**Sus scrofa SULT1E1, Sulfotransferase**

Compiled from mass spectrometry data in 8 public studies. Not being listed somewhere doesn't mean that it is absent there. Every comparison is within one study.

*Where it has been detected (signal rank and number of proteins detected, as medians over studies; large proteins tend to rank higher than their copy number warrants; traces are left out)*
breast  rank 120 of 2200 (1 study)
granulosa cells  rank 780 of 3100 (1 study)
liver  rank 1400 of 3700 (2 studies, 1100 to 1600)
kidney  rank 1500 of 3300 (1 study)
lung  rank 2600 of 4200 (2 studies, 1600 to 3500)
cecum  rank 2500 of 3500 (1 study)

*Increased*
liver of 3-day-old wild-type piglets; born to hyperglycemic mothers vs born to normoglycemic mothers: 1.9x (n=9)

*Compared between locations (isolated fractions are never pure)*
gastrointestinal mucus of adult pig; jejunum vs proximal colon: 2.3x lower (n=3)